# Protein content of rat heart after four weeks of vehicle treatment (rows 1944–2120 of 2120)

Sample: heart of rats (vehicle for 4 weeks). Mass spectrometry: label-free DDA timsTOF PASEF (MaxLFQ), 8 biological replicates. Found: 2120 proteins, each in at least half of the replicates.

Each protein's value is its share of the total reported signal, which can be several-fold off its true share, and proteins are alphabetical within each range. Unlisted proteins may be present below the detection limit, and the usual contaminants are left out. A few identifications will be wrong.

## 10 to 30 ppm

| symbol | protein name |
| --- | --- |
| AABR07028748.1 | Gp_dh_N domain-containing protein |
| Abcb10 | ATP-binding cassette subfamily B member 10 |
| Abra | Actin-binding Rho-activating protein |
| Adprs | ADP-ribosylhydrolase like 2 |
| Agfg2 | ArfGAP with FG repeats 2 |
| Akr1b7 | Aldo-keto reductase family 1 member B7 |
| Anks1a | Ankyrin repeat and sterile alpha motif domain-containing 1A |
| Ap1g1 | AP-1 complex subunit gamma |
| Ap2m1 | AP-2 complex subunit mu |
| Apip | Methylthioribulose-1-phosphate dehydratase |
| Arih2 | RBR-type E3 ubiquitin transferase |
| Arpc5 | Actin-related protein 2/3 complex subunit 5 |
| C8b | Complement component C8 beta chain |
| Ccdc93 | Coiled-coil domain-containing protein 93 |
| Cdc37l1 | Hsp90 co-chaperone Cdc37-like 1 |
| Cfdp1 | Craniofacial development protein 1 |
| Chd4 | DNA helicase |
| Chp1 | Calcineurin B homologous protein 1 |
| Clasp2 | CLIP-associating protein 2 |
| Cmc1 | COX assembly mitochondrial protein |
| Dab2 | Disabled homolog 2 |
| Dazap1 | DAZ-associated protein 1 |
| Dcun1d1 | DCN1-like protein |
| Ddx3 | RNA helicase |
| Diaph1 | Protein diaphanous homolog 1 |
| Dnaja4 | DnaJ (Hsp40) homolog, subfamily A, member 4 |
| Dnajc5 | DnaJ homolog subfamily C member 5 |
| Eif2b2 | Translation initiation factor eIF-2B subunit beta |
| Eif3e | Eukaryotic translation initiation factor 3 subunit E |
| Eif3g | Eukaryotic translation initiation factor 3 subunit G |
| Eng | Endoglin |
| Exoc4 | Exocyst complex component 4 |
| Fam234a | Protein FAM234A |
| Fars2 | phenylalanine--tRNA ligase |
| Fbln2 | Fibulin 2 |
| Fkbp2 | peptidylprolyl isomerase |
| Fkbp5 | peptidylprolyl isomerase |
| Flii | FLII, actin-remodeling protein |
| Gid8 |  |
| Gstm4 | glutathione transferase |
| H4f3 | H1.3 linker histone, cluster member |
| Hyi | Putative hydroxypyruvate isomerase |
| Ifit3 | Interferon-induced protein with tetratricopeptide repeats 3 |
| Inpp5a | Inositol polyphosphate-5-phosphatase A |
| Isoc1 | Isochorismatase domain-containing protein 1 |
| Itga6 | Integrin subunit alpha 6 |
| Itsn1 | Intersectin-1 |
| Itsn2 | Intersectin 2 |
| Kank3 | KN motif and ankyrin repeat domains 3 |
| Kdsr | 3-dehydrosphinganine reductase |
| Lamp1 | Lysosome-associated membrane glycoprotein 1 |
| Lancl2 | LanC-like 2 |
| Lars1 | leucine--tRNA ligase |
| Lbh | Protein LBH |
| Lima1 | LIM domain and actin-binding protein 1 |
| Luc7l3 | LUC7-like 3 pre-mRNA-splicing factor |
| Map4k4 | Mitogen-activated protein kinase kinase kinase kinase 4 |
| Mapk8ip3 | C-Jun-amino-terminal kinase-interacting protein 3 |
| Marcksl1 | MARCKS-related protein |
| Mast4 | non-specific serine/threonine protein kinase |
| Mat2b | Methionine adenosyltransferase 2 subunit beta |
| Memo1 | Protein MEMO1 |
| Micall1 | MICAL-like protein 1 |
| Mlip | Muscular LMNA-interacting protein |
| Mmgt1 | Membrane magnesium transporter |
| Mms19 | MMS19 nucleotide excision repair protein |
| Mrpl1 | Mitochondrial ribosomal protein L1 |
| Mrps24 | Mitochondrial ribosomal protein S24 |
| Mtor | Serine/threonine-protein kinase mTOR |
| Mtrf1l | Peptide chain release factor 1-like, mitochondrial |
| Mybphl | Myosin-binding protein H-like |
| Mydgf | Myeloid-derived growth factor |
| Myo18b | Myosin XVIIIb |
| Nars2 | Asparaginyl-tRNA synthetase 2, mitochondrial |
| Nek9 | NIMA-related kinase 9 |
| Nfia | Nuclear factor 1 A-type |
| Niban1 | Protein Niban 1 |
| Niban2 | Protein Niban 2 |
| Nisch | Nischarin |
| Nop58 | Nucleolar protein 58 |
| Nrdc | Nardilysin |
| Ntn1 | Netrin-1 |
| Nucb2 | Nucleobindin-2 |
| Nudcd3 | NudC domain-containing 3 |
| Numb | Protein numb homolog |
| Oga | Protein O-GlcNAcase |
| P01836 | Ig kappa chain C region, A allele |
| Papln | Papilin, proteoglycan-like sulfated glycoprotein |
| Pde2a | Phosphodiesterase |
| Pdp2 | [Pyruvate dehydrogenase [acetyl-transferring]]-phosphatase 2, mitochondrial |
| Pelo | Protein pelota homolog |
| Phldb2 | Pleckstrin homology-like domain, family B, member 2 |
| Phykpl | 5-phosphohydroxy-L-lysine phospho-lyase |
| Pip4k2c | Phosphatidylinositol 5-phosphate 4-kinase type-2 gamma |
| Pisd | Phosphatidylserine decarboxylase proenzyme, mitochondrial |
| Plcb4 | 1-phosphatidylinositol 4,5-bisphosphate phosphodiesterase beta-4 |
| Plcd1 | 1-phosphatidylinositol 4,5-bisphosphate phosphodiesterase delta-1 |
| Plxnb2 | Plexin B2 |
| Ppp1r9b | Neurabin-2 |
| Prune1 | Exopolyphosphatase PRUNE1 |
| Psme4 | Proteasome activator subunit 4 |
| Ptcd3 | Pentatricopeptide repeat domain 3 |
| Ptp4a2 | Protein tyrosine phosphatase type IVA 2 |
| Rab4a | Ras-related protein Rab-4A |
| Raly | RALY heterogeneous nuclear ribonucleoprotein |
| Ranbp3 | RAN-binding protein 3 |
| Rbm14 | RCG48334, isoform CRA_e |
| Rbm20 | RNA-binding protein 20 |
| Rbmx | RNA-binding motif protein, X chromosome |
| RGD1311345 | Queuosine salvage protein |
| Rmdn1 | Regulator of microtubule dynamics protein 1 |
| Rras | Ras-related protein R-Ras |
| Rufy3 | Protein RUFY3 |
| Sephs1 | selenide, water dikinase |
| Septin4 | Septin-4 |
| Serpina6 | Corticosteroid-binding globulin |
| Serping1 | Plasma protease C1 inhibitor |
| Sh3glb2 | Endophilin-B2 |
| Smpd2 | Sphingomyelin phosphodiesterase 2 |
| Smyd5 | Histone-lysine N-trimethyltransferase SMYD5 |
| Snrpd2 | Small nuclear ribonucleoprotein Sm D2 |
| Snx9 | Sorting nexin |
| Spryd7 | SPRY domain-containing protein 7 |
| Sqstm1 | Sequestosome-1 |
| Sri | Sorcin |
| Srp72 | Signal recognition particle subunit SRP72 |
| Stmn1 | Stathmin |
| Stt3a | dolichyl-diphosphooligosaccharide--protein glycotransferase |
| Stt3b | dolichyl-diphosphooligosaccharide--protein glycotransferase |
| Swap70 | Switching B-cell complex subunit SWAP70 |
| Thoc2 | THO complex subunit 2 |
| Thrap3 | Thyroid hormone receptor-associated protein 3 |
| Tmx4 | Thioredoxin-related transmembrane protein 4 |
| Trafd1 | TRAF-type zinc finger domain-containing protein 1 |
| Ttc19 | Tetratricopeptide repeat protein 19, mitochondrial |
| Ttn | Titin |
| U2af2 | Splicing factor U2AF subunit |
| Uba2 | SUMO-activating enzyme subunit 2 |
| Uba5 | Ubiquitin-like modifier-activating enzyme 5 |
| Ubr3 | E3 ubiquitin-protein ligase |
| Usp15 | Ubiquitin carboxyl-terminal hydrolase 15 |
| Usp47 | Ubiquitin carboxyl-terminal hydrolase 47 |
| Vmp1 | Vacuole membrane protein 1 |
| Vps37b | VPS37B subunit of ESCRT-I |
| Zfr | Zinc finger RNA-binding protein |

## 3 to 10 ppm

| symbol | name |
| --- | --- |
| Aven | Apoptosis and caspase activation inhibitor |
| Birc6 | Baculoviral IAP repeat-containing 6 |
| Cdkn2aip | CDKN2A-interacting protein |
| Csnk1a1 | Casein kinase 1, alpha 1, isoform CRA_e |
| Eif2b4 | Translation initiation factor eIF-2B subunit delta |
| Eif5b | Eukaryotic translation initiation factor 5B |
| Fxr2 | FMR1 autosomal homolog 2 |
| Gap43 | Neuromodulin |
| Hdhd2 | Immediate early response 3-interacting protein 1 |
| Jak1 | Tyrosine-protein kinase |
| Ldb3 | LIM domain-binding 3 |
| Mettl7a | Methyltransferase like 7A, isoform CRA_a |
| Mta2 | Metastasis-associated 1 family, member 2 |
| Mtap | S-methyl-5'-thioadenosine phosphorylase |
| Nucks1 | Nuclear ubiquitous casein and cyclin-dependent kinase substrate 1 |
| Osbpl11 | Oxysterol-binding protein |
| Pnpla8 | Calcium-independent phospholipase A2-gamma |
| Prkce | Protein kinase C epsilon type |
| Prpf40a | Pre-mRNA-processing factor 40 homolog A |
| Prrc2a | Protein PRRC2A |
| Rbms2 | RNA-binding motif, single stranded-interacting protein 2 |
| Serpinh1 | Serpin H1 |
| Setd3 | Actin-histidine N-methyltransferase |
| Sf3a2 | Splicing factor 3A subunit 2 |
| Sf3a3 | Splicing factor 3a, subunit 3 |
| Son | SON DNA and RNA-binding protein |
| Usp7 | Ubiquitin carboxyl-terminal hydrolase 7 |
| Vps16 | Vacuolar protein sorting-associated protein 16 homolog |
| Xdh | Xanthine dehydrogenase/oxidase |

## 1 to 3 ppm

| gene name | description |
| --- | --- |
| Mrtfb | Myocardin-related transcription factor B |
| Pacs1 | Phosphofurin acidic cluster sorting protein 1 |
| Selenop | Selenoprotein P |